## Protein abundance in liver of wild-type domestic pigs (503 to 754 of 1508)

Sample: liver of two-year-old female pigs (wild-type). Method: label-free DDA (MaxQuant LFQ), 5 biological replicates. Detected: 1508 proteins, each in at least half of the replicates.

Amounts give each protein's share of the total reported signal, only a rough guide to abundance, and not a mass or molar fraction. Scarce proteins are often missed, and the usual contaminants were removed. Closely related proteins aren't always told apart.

| rank | id | protein name | share (%) | seen in |
| --- | --- | --- | --- | --- |
| 503 | NP_001230149 | lon protease homolog, mitochondrial | 0.02 | 5/5 |
| 504 | XP_020940687 | 40S ribosomal protein S14 | 0.02 | 5/5 |
| 505 | SDHC | Succinate dehydrogenase cytochrome b560 subunit, mitochondrial | 0.02 | 5/5 |
| 506 | XP_020947486 | serine hydroxymethyltransferase, mitochondrial | 0.02 | 5/5 |
| 507 | AKR1E2 | 1,5-anhydro-D-fructose reductase | 0.02 | 5/5 |
| 508 | NP_001230773 | oxygen-dependent coproporphyrinogen-III oxidase, mitochondrial | 0.02 | 5/5 |
| 509 | CS | Citrate synthase, mitochondrial | 0.02 | 5/5 |
| 510 | XP_003124609 | acyl-coenzyme A synthetase ACSM2B, mitochondrial isoform X2 | 0.02 | 5/5 |
| 511 | XP_005668813 | band 3 anion transport protein isoform X1 | 0.02 | 5/5 |
| 512 | NP_001131091 | 40S ribosomal protein S3a | 0.02 | 5/5 |
| 513 | XP_020955157 | prostaglandin reductase 2 isoform X2 | 0.019 | 5/5 |
| 514 | XP_003123039 | ATP synthase subunit delta, mitochondrial | 0.019 | 5/5 |
| 515 | XP_020918614 | hypoxia up-regulated protein 1 isoform X7 | 0.019 | 5/5 |
| 516 | NP_001254623 | ceruloplasmin precursor | 0.019 | 5/5 |
| 517 | XP_020930619 | nucleolin isoform X2 | 0.019 | 5/5 |
| 518 | NP_001231089 | dehydrogenase/reductase SDR family member 7 | 0.019 | 5/5 |
| 519 | XP_005657006 | synaptic vesicle membrane protein VAT-1 homolog | 0.019 | 5/5 |
| 520 | XP_013843561 | hydroxyacid oxidase 2 isoform X1 | 0.019 | 5/5 |
| 521 | XP_020925548 | methylcrotonoyl-CoA carboxylase subunit alpha, mitochondrial isoform X3 | 0.019 | 5/5 |
| 522 | XP_020946052 | plectin isoform X29 | 0.019 | 5/5 |
| 523 | VAPB | Vesicle-associated membrane protein-associated protein B | 0.019 | 5/5 |
| 524 | XP_020950359 | 60S ribosomal protein L18 | 0.019 | 5/5 |
| 525 | XP_003128059 | UMP-CMP kinase | 0.019 | 5/5 |
| 526 | NP_001172061 | leukotriene A-4 hydrolase | 0.019 | 5/5 |
| 527 | APOE | Apolipoprotein E | 0.019 | 5/5 |
| 528 | XP_005669175 | sedoheptulokinase | 0.019 | 5/5 |
| 529 | RPL3 | Large ribosomal subunit protein uL3 | 0.019 | 5/5 |
| 530 | XP_020924121 | 60S ribosomal protein L15 isoform X1 | 0.019 | 5/5 |
| 531 | NP_001230414 | valacyclovir hydrolase precursor | 0.019 | 5/5 |
| 532 | XP_020944244 | 60S ribosomal protein L30 isoform X1 | 0.018 | 5/5 |
| 533 | XP_001925115 | inorganic pyrophosphatase | 0.018 | 5/5 |
| 534 | APOC3 | Apolipoprotein C-III | 0.018 | 5/5 |
| 535 | XP_020939374 | glutaryl-CoA dehydrogenase, mitochondrial isoform X2 | 0.018 | 5/5 |
| 536 | XP_005664555 | cytochrome c oxidase subunit 6B1 isoform X1 | 0.018 | 5/5 |
| 537 | RPL22 | Large ribosomal subunit protein eL22 | 0.018 | 5/5 |
| 538 | XP_020930626 | selenocysteine lyase isoform X2 | 0.018 | 5/5 |
| 539 | NP_001265706 | very long-chain acyl-CoA synthetase | 0.018 | 5/5 |
| 540 | XP_003123930 | lamin-B1 | 0.018 | 5/5 |
| 541 | XP_003129115 | UDP-glucuronosyltransferase 2C1 | 0.018 | 5/5 |
| 542 | XP_013846116 | nucleophosmin | 0.018 | 5/5 |
| 543 | XP_003483683 | glutathione reductase, mitochondrial | 0.018 | 5/5 |
| 544 | XP_020957516 | protein transport protein Sec31A isoform X26 | 0.018 | 5/5 |
| 545 | NP_001231066 | ATP synthase subunit g, mitochondrial | 0.018 | 5/5 |
| 546 | XP_020918582 | tetratricopeptide repeat protein 36 | 0.018 | 5/5 |
| 547 | XP_020957034 | multifunctional protein ADE2 | 0.018 | 5/5 |
| 548 | XP_020933514 | 60S ribosomal protein L17 isoform X1 | 0.018 | 5/5 |
| 549 | RDX | Radixin | 0.017 | 5/5 |
| 550 | XP_003481921 | 40S ribosomal protein S19 isoform X2 | 0.017 | 5/5 |
| 551 | NP_001231584 | mesencephalic astrocyte-derived neurotrophic factor precursor | 0.017 | 5/5 |
| 552 | XP_020953511 | 60S ribosomal protein L10a isoform X1 | 0.017 | 5/5 |
| 553 | XP_020924543 | glycerate kinase | 0.017 | 5/5 |
| 554 | XP_020942218 | multidrug resistance-associated protein 6 | 0.017 | 5/5 |
| 555 | XP_020949269 | delta(3,5)-Delta(2,4)-dienoyl-CoA isomerase, mitochondrial isoform X2 | 0.017 | 5/5 |
| 556 | NP_001230999 | 40S ribosomal protein S11 | 0.017 | 5/5 |
| 557 | CBR2 | Carbonyl reductase [NADPH] 2 | 0.017 | 5/5 |
| 558 | XP_020951248 | chloride intracellular channel protein 4 | 0.017 | 5/5 |
| 559 | XP_020923182 | bleomycin hydrolase | 0.017 | 5/5 |
| 560 | XP_001927782 | polyadenylate-binding protein 1 | 0.017 | 5/5 |
| 561 | PCK1 | Phosphoenolpyruvate carboxykinase, cytosolic [GTP] | 0.017 | 5/5 |
| 562 | NP_001182266 | peptidyl-prolyl cis-trans isomerase FKBP4 | 0.017 | 5/5 |
| 563 | XP_005661508 | vesicular integral-membrane protein VIP36 isoform X1 | 0.017 | 5/5 |
| 564 | XP_020957543 | heterogeneous nuclear ribonucleoprotein D0 isoform X3 | 0.017 | 5/5 |
| 565 | XP_003131575 | puromycin-sensitive aminopeptidase | 0.017 | 5/5 |
| 566 | XP_003121938 | 40S ribosomal protein S6 isoform X1 | 0.017 | 5/5 |
| 567 | NP_001128296 | cytochrome P450 3A46 | 0.016 | 5/5 |
| 568 | XP_005660263 | histidine triad nucleotide-binding protein 2, mitochondrial isoform X2 | 0.016 | 5/5 |
| 569 | XP_003129266 | annexin A5 | 0.016 | 5/5 |
| 570 | NP_001127815 | actin-related protein 3 | 0.016 | 5/5 |
| 571 | NP_001106688 | 60S ribosomal protein L7 | 0.016 | 5/5 |
| 572 | XP_005672588 | methylcrotonoyl-CoA carboxylase beta chain, mitochondrial | 0.016 | 5/5 |
| 573 | XP_003353842 | stress-induced-phosphoprotein 1 | 0.016 | 5/5 |
| 574 | NP_001177150 | cytochrome c oxidase subunit VIa polypeptide 1 | 0.016 | 5/5 |
| 575 | XP_020952581 | nuclease-sensitive element-binding protein 1 | 0.016 | 5/5 |
| 576 | RPL14 | Large ribosomal subunit protein eL14 | 0.016 | 5/5 |
| 577 | XP_013837246 | choline dehydrogenase, mitochondrial | 0.016 | 5/5 |
| 578 | NP_001177168 | actin-related protein 2/3 complex subunit 2 | 0.016 | 5/5 |
| 579 | XP_020957795 | isobutyryl-CoA dehydrogenase, mitochondrial isoform X3 | 0.016 | 5/5 |
| 580 | RPS20 | Small ribosomal subunit protein uS10 | 0.016 | 5/5 |
| 581 | NP_001242898 | macrophage mannose receptor 1 precursor | 0.016 | 5/5 |
| 582 | XP_005666247 | protein transport protein Sec23A | 0.016 | 5/5 |
| 583 | XP_003359097 | mitochondrial peptide methionine sulfoxide reductase isoform X8 | 0.016 | 5/5 |
| 584 | RAB14 | Ras-related protein Rab-14 | 0.016 | 5/5 |
| 585 | XP_020933449 | carnitine O-acetyltransferase isoform X1 | 0.015 | 5/5 |
| 586 | XP_001924480 | proteasome subunit beta type-5 | 0.015 | 5/5 |
| 587 | XP_020934397 | heterogeneous nuclear ribonucleoprotein M isoform X6 | 0.015 | 5/5 |
| 588 | XP_020926706 | cystathionine beta-synthase isoform X2 | 0.015 | 5/5 |
| 589 | XP_005662075 | T-complex protein 1 subunit zeta | 0.015 | 5/5 |
| 590 | NP_001157984 | phosphate carrier protein, mitochondrial | 0.015 | 5/5 |
| 591 | MMUT | Methylmalonyl-CoA mutase, mitochondrial | 0.015 | 5/5 |
| 592 | NP_001172115 | aspartyl aminopeptidase | 0.015 | 5/5 |
| 593 | NP_001182440 | glycogen | 0.015 | 5/5 |
| 594 | XP_013851113 | calcium-regulated heat-stable protein 1 | 0.015 | 5/5 |
| 595 | XP_003128591 | dehydrogenase/reductase SDR family member 1 isoform X2 | 0.015 | 5/5 |
| 596 | XP_003124036 | catenin alpha-1 | 0.015 | 5/5 |
| 597 | XP_020957414 | PDZ and LIM domain protein 5 isoform X8 | 0.014 | 5/5 |
| 598 | XP_020946053 | epiplakin | 0.014 | 5/5 |
| 599 | RPS18 | Small ribosomal subunit protein uS13 | 0.014 | 5/5 |
| 600 | XP_013849376 | phytanoyl-CoA dioxygenase domain-containing protein 1 isoform X2 | 0.014 | 5/5 |
| 601 | XP_003125148 | T-complex protein 1 subunit delta | 0.014 | 5/5 |
| 602 | XP_003125894 | rho-related GTP-binding protein RhoC isoform X2 | 0.014 | 5/5 |
| 603 | RAB1B/RAB1A | Ras-related protein Rab-1B | 0.014 | 5/5 |
| 604 | XP_020927328 | xylulose kinase isoform X3 | 0.014 | 5/5 |
| 605 | XP_020945990 | kynurenine--oxoglutarate transaminase 3 isoform X4 | 0.014 | 5/5 |
| 606 | RPL32 | Large ribosomal subunit protein eL32 | 0.014 | 5/5 |
| 607 | XP_003357724 | cysteine and glycine-rich protein 1 | 0.014 | 5/5 |
| 608 | XP_020942062 | vitamin K epoxide reductase complex subunit 1 isoform X2 | 0.014 | 5/5 |
| 609 | XP_020944406 | proteasome subunit alpha type-5 isoform X1 | 0.014 | 5/5 |
| 610 | NP_001132944 | proteasome subunit alpha type-6 | 0.014 | 5/5 |
| 611 | XP_020921804 | AP-2 complex subunit beta isoform X2 | 0.014 | 5/5 |
| 612 | XP_020948398 | probable imidazolonepropionase | 0.014 | 5/5 |
| 613 | XP_020957372 | inorganic pyrophosphatase 2, mitochondrial isoform X1 | 0.014 | 5/5 |
| 614 | XP_001928742 | coatomer subunit alpha isoform X2 | 0.014 | 5/5 |
| 615 | NP_001177098 | 4-hydroxy-2-oxoglutarate aldolase, mitochondrial | 0.014 | 5/5 |
| 616 | ITIH4 | Inter-alpha-trypsin inhibitor heavy chain H4 | 0.014 | 5/5 |
| 617 | XP_003483187 | glycerol-3-phosphate dehydrogenase 1-like protein | 0.014 | 5/5 |
| 618 | COX5B | Cytochrome c oxidase subunit 5B, mitochondrial | 0.014 | 5/5 |
| 619 | XP_013842153 | sorting nexin-2 isoform X2 | 0.014 | 5/5 |
| 620 | XP_005666819 | general vesicular transport factor p115 | 0.014 | 5/5 |
| 621 | XP_020946750 | solute carrier organic anion transporter family member 1B3 isoform X3 | 0.014 | 5/5 |
| 622 | NP_001230406 | 26S proteasome non-ATPase regulatory subunit 2 | 0.014 | 5/5 |
| 623 | XP_020957670 | PCTP-like protein isoform X2 | 0.014 | 5/5 |
| 624 | ATP5MF | ATP synthase F(0) complex subunit f, mitochondrial | 0.014 | 5/5 |
| 625 | XP_003129968 | 40S ribosomal protein S25 | 0.014 | 5/5 |
| 626 | STAT3 | Signal transducer and activator of transcription 3 | 0.014 | 5/5 |
| 627 | DPYD | Dihydropyrimidine dehydrogenase [NADP(+)] | 0.013 | 5/5 |
| 628 | XP_020938417 | carnosine synthase 1 isoform X2 | 0.013 | 5/5 |
| 629 | GUSB | Beta-glucuronidase | 0.013 | 5/5 |
| 630 | XP_005660429 | alpha-1-acid glycoprotein isoform X2 | 0.013 | 5/5 |
| 631 | XP_020947289 | amine sulfotransferase-like isoform X1 | 0.013 | 5/5 |
| 632 | XP_020938823 | very-long-chain 3-oxoacyl-CoA reductase isoform X1 | 0.013 | 5/5 |
| 633 | XP_020938566 | solute carrier family 22 member 9 | 0.013 | 5/5 |
| 634 | XP_003133314 | aspartate--tRNA ligase, cytoplasmic isoform X1 | 0.013 | 5/5 |
| 635 | XP_001927901 | UV excision repair protein RAD23 homolog B | 0.013 | 5/5 |
| 636 | XP_005662840 | 40S ribosomal protein S7 | 0.013 | 5/5 |
| 637 | PTBP1 | Polypyrimidine tract-binding protein 1 | 0.013 | 5/5 |
| 638 | XP_003126410 | cullin-associated NEDD8-dissociated protein 1 | 0.013 | 5/5 |
| 639 | XP_020944112 | S100 calcium binding protein A9 isoform X2 | 0.013 | 5/5 |
| 640 | ACADS | Short-chain specific acyl-CoA dehydrogenase, mitochondrial | 0.013 | 5/5 |
| 641 | NP_001231417 | nucleobindin-1 precursor | 0.013 | 5/5 |
| 642 | XP_003131576 | importin subunit beta-1 | 0.013 | 5/5 |
| 643 | NP_001041537 | ADP-ribosylation factor 4 | 0.013 | 5/5 |
| 644 | XP_003484071 | calumenin isoform X1 | 0.013 | 5/5 |
| 645 | XP_020938158 | collagen alpha-2(VI) chain | 0.013 | 5/5 |
| 646 | XP_020938452 | dipeptidyl peptidase 3 isoform X3 | 0.013 | 5/5 |
| 647 | EIF2S3 | Eukaryotic translation initiation factor 2 subunit 3 | 0.013 | 5/5 |
| 648 | GNMT | Glycine N-methyltransferase | 0.013 | 5/5 |
| 649 | XP_020945693 | ras-related protein Rap-1A isoform X1 | 0.013 | 5/5 |
| 650 | XP_005654813 | glucosidase 2 subunit beta isoform X1 | 0.013 | 5/5 |
| 651 | XP_020929490 | acyl-CoA dehydrogenase family member 10 isoform X1 | 0.013 | 5/5 |
| 652 | PPP2R1A | Serine/threonine-protein phosphatase 2A 65 kDa regulatory subunit A alpha isoform | 0.013 | 5/5 |
| 653 | XP_020934722 | 2-oxoglutarate dehydrogenase, mitochondrial isoform X3 | 0.013 | 5/5 |
| 654 | XP_003482544 | 60S ribosomal protein L27a | 0.013 | 5/5 |
| 655 | XP_005672173 | NADH-ubiquinone oxidoreductase 75 kDa subunit, mitochondrial | 0.013 | 5/5 |
| 656 | XP_020938303 | 7-dehydrocholesterol reductase | 0.013 | 5/5 |
| 657 | NP_001231758 | 40S ribosomal protein S13 | 0.013 | 5/5 |
| 658 | NP_001189469 | transmembrane emp24 domain-containing protein 7 precursor | 0.013 | 5/5 |
| 659 | XP_020947146 | probable ATP-dependent RNA helicase DDX17, partial | 0.013 | 5/5 |
| 660 | XP_013851342 | sulfotransferase 1C4 | 0.013 | 5/5 |
| 661 | ITIH1 | Inter-alpha-trypsin inhibitor heavy chain H1 | 0.013 | 5/5 |
| 662 | XP_020924225 | catenin beta-1 isoform X1 | 0.013 | 5/5 |
| 663 | XP_020922744 | pyridoxine-5-phosphate oxidase isoform X1 | 0.013 | 5/5 |
| 664 | XP_020950538 | 40S ribosomal protein S9 | 0.013 | 5/5 |
| 665 | XP_020957682 | ester hydrolase C11orf54 homolog isoform X1 | 0.012 | 5/5 |
| 666 | XP_005663912 | heterogeneous nuclear ribonucleoprotein A1 isoform X2 | 0.012 | 5/5 |
| 667 | NP_001163993 | T-complex protein 1 subunit eta | 0.012 | 5/5 |
| 668 | XP_020919737 | aldo-keto reductase family 1 member C1 isoform X2 | 0.012 | 5/5 |
| 669 | XP_003123542 | 6-phosphogluconolactonase isoform X1 | 0.012 | 5/5 |
| 670 | XP_003359029 | NADH dehydrogenase | 0.012 | 5/5 |
| 671 | VTN | Vitronectin | 0.012 | 5/5 |
| 672 | XP_020931242 | sorbin and SH3 domain-containing protein 2 isoform X20 | 0.012 | 5/5 |
| 673 | NP_001231313 | alpha-soluble NSF attachment protein | 0.012 | 5/5 |
| 674 | XP_020922164 | lysosomal alpha-glucosidase | 0.012 | 5/5 |
| 675 | XP_020919438 | ATP-dependent RNA helicase A isoform X1 | 0.012 | 5/5 |
| 676 | RBP4 | Retinol-binding protein 4 | 0.012 | 5/5 |
| 677 | NP_001191699 | O-acetyl-ADP-ribose deacetylase MACROD1 | 0.012 | 5/5 |
| 678 | NP_001177177 | 15-hydroxyprostaglandin dehydrogenase | 0.012 | 5/5 |
| 679 | XP_003121777 | very-long-chain (3R)-3-hydroxyacyl-CoA dehydratase 3 | 0.012 | 5/5 |
| 680 | XP_003125491 | cytochrome c1, heme protein, mitochondrial | 0.012 | 5/5 |
| 681 | NP_001193383 | 2-hydroxyacyl-CoA lyase 1 | 0.012 | 5/5 |
| 682 | XP_020923522 | myosin-10 | 0.012 | 5/5 |
| 683 | RPL35 | Large ribosomal subunit protein uL29 | 0.012 | 5/5 |
| 684 | NP_001302497 | glutathione S-transferase theta-1 | 0.012 | 5/5 |
| 685 | XP_020946757 | sulfite oxidase, mitochondrial isoform X2 | 0.012 | 5/5 |
| 686 | XP_020938403 | glutathione S-transferase P-like isoform X3 | 0.012 | 5/5 |
| 687 | NP_001123435 | reticulon-4 | 0.012 | 5/5 |
| 688 | XP_013846859 | 25-hydroxycholesterol 7-alpha-hydroxylase-like isoform X2 | 0.012 | 5/5 |
| 689 | XP_005662547 | glutamine--fructose-6-phosphate aminotransferase | 0.012 | 5/5 |
| 690 | XP_020949905 | vacuolar protein sorting-associated protein 35 | 0.012 | 5/5 |
| 691 | XP_020945028 | acyl-protein thioesterase 1 | 0.012 | 5/5 |
| 692 | XP_020954789 | prostaglandin reductase 3 isoform X1 | 0.012 | 5/5 |
| 693 | XP_020924205 | guanine nucleotide-binding protein G(i) subunit alpha-2 isoform X1 | 0.012 | 5/5 |
| 694 | XP_003482212 | glutamate--cysteine ligase catalytic subunit isoform X1 | 0.011 | 5/5 |
| 695 | XP_020950042 | 26S protease regulatory subunit 6B | 0.011 | 5/5 |
| 696 | XP_001929053 | putative acyl-coenzyme A thioesterase 6 | 0.011 | 4/5 |
| 697 | XP_020941349 | kinectin isoform X6 | 0.011 | 5/5 |
| 698 | XP_020927551 | saposin-B-Val isoform X7 | 0.011 | 5/5 |
| 699 | DLST | Dihydrolipoyllysine-residue succinyltransferase component of 2-oxoglutarate dehydrogenase complex, mitochondrial | 0.011 | 5/5 |
| 700 | XP_020943481 | ATP-dependent RNA helicase DDX1 | 0.011 | 5/5 |
| 701 | XP_020920548 | acyl-CoA-binding domain-containing protein 5 isoform X13 | 0.011 | 5/5 |
| 702 | XP_005668474 | plastin-2 | 0.011 | 5/5 |
| 703 | XP_001928729 | malectin | 0.011 | 5/5 |
| 704 | XP_020941497 | UTP--glucose-1-phosphate uridylyltransferase isoform X1 | 0.011 | 5/5 |
| 705 | XP_013844908 | tripeptidyl-peptidase 1 isoform X2 | 0.011 | 5/5 |
| 706 | XP_003133505 | bile salt export pump isoform X1 | 0.011 | 5/5 |
| 707 | XP_005667153 | ras-related protein Rab-6A isoform X3 | 0.011 | 5/5 |
| 708 | XP_020951354 | protein 4.1 isoform X16 | 0.011 | 5/5 |
| 709 | XP_020957796 | fermitin family homolog 2 isoform X6 | 0.011 | 5/5 |
| 710 | XP_003131241 | galactokinase | 0.011 | 5/5 |
| 711 | XP_020941918 | 2-acylglycerol O-acyltransferase 2-A | 0.011 | 5/5 |
| 712 | XP_020923891 | protein transport protein Sec61 subunit alpha isoform X1 | 0.011 | 5/5 |
| 713 | XP_020951792 | myosin regulatory light chain 12B | 0.011 | 5/5 |
| 714 | NP_001230514 | ras-related C3 botulinum toxin substrate 1 | 0.011 | 5/5 |
| 715 | XP_003122699 | DNA damage-binding protein 1 | 0.011 | 5/5 |
| 716 | XP_020946919 | early endosome antigen 1 | 0.011 | 5/5 |
| 717 | XP_005667427 | transgelin isoform X1 | 0.011 | 5/5 |
| 718 | XP_001924678 | hepatoma-derived growth factor isoform X2 | 0.011 | 5/5 |
| 719 | XP_020955407 | GDP-mannose 4,6 dehydratase isoform X1 | 0.011 | 5/5 |
| 720 | XP_020929556 | heterogeneous nuclear ribonucleoprotein F | 0.011 | 5/5 |
| 721 | RPS23 | Small ribosomal subunit protein uS12 | 0.011 | 5/5 |
| 722 | XP_020942942 | MICOS complex subunit MIC60 isoform X3 | 0.011 | 5/5 |
| 723 | XP_020928882 | CDGSH iron-sulfur domain-containing protein 1 | 0.011 | 5/5 |
| 724 | XP_020946851 | poly(rC)-binding protein 2 isoform X35 | 0.011 | 5/5 |
| 725 | XP_020938895 | gamma-butyrobetaine dioxygenase | 0.011 | 5/5 |
| 726 | XP_020957576 | serum paraoxonase/arylesterase 1 isoform X2 | 0.011 | 5/5 |
| 727 | XP_003126221 |  | 0.011 | 5/5 |
| 728 | CFB | Complement factor B | 0.011 | 5/5 |
| 729 | XP_013840056 | UDP glucuronosyltransferase 1 family, polypeptide A6 isoform X4 | 0.011 | 5/5 |
| 730 | NP_001230627 | 1,2-dihydroxy-3-keto-5-methylthiopentene dioxygenase | 0.011 | 5/5 |
| 731 | NP_001177126 | NADH dehydrogenase | 0.011 | 5/5 |
| 732 | NP_001230291 | serine beta-lactamase-like protein LACTB, mitochondrial | 0.011 | 5/5 |
| 733 | XP_005655974 | persulfide dioxygenase ETHE1, mitochondrial | 0.011 | 5/5 |
| 734 | XP_005657832 | septin-7 isoform X5 | 0.01 | 5/5 |
| 735 | XP_005657028 | E3 ubiquitin/ISG15 ligase TRIM25 | 0.01 | 5/5 |
| 736 | NP_001153743 | protein S100-A8 | 0.01 | 4/5 |
| 737 | XP_020947485 | prolow-density lipoprotein receptor-related protein 1 | 0.01 | 5/5 |
| 738 | NP_001137196 | Na(+)/H(+) exchange regulatory cofactor NHE-RF1 | 0.01 | 5/5 |
| 739 | XP_020922347 | 60S ribosomal protein L38 | 0.01 | 5/5 |
| 740 | XP_020939706 | myeloid-derived growth factor | 0.01 | 5/5 |
| 741 | XP_020934310 | biliverdin reductase A | 0.01 | 5/5 |
| 742 | XP_020921284 | von Willebrand factor A domain-containing protein 8 | 0.01 | 5/5 |
| 743 | XP_020925076 | coatomer subunit gamma-1 | 0.01 | 5/5 |
| 744 | XP_020919699 | phosphotriesterase-related protein isoform X1 | 0.01 | 5/5 |
| 745 | XP_013832923 | acyl-coenzyme A thioesterase 13 isoform X1 | 0.01 | 5/5 |
| 746 | XP_003357366 | coatomer subunit delta | 0.01 | 5/5 |
| 747 | ATP5ME | ATP synthase F(0) complex subunit e, mitochondrial | 0.01 | 5/5 |
| 748 | ITIH2 | Inter-alpha-trypsin inhibitor heavy chain H2 | 0.01 | 5/5 |
| 749 | XP_005652838 | mitochondrial glutamate carrier 1 | 0.01 | 5/5 |
| 750 | XP_001925096 | histidine ammonia-lyase | 0.01 | 5/5 |
| 751 | XP_020926912 | uridine 5-monophosphate synthase | 0.01 | 5/5 |
| 752 | XP_020938665 | glycine N-acyltransferase-like isoform X2 | 0.01 | 5/5 |
| 753 | XP_020925065 | acyl-CoA dehydrogenase family member 9, mitochondrial isoform X2 | 0.01 | 5/5 |
| 754 | XP_020939991 | heterogeneous nuclear ribonucleoprotein H isoform X8 | 0.01 | 5/5 |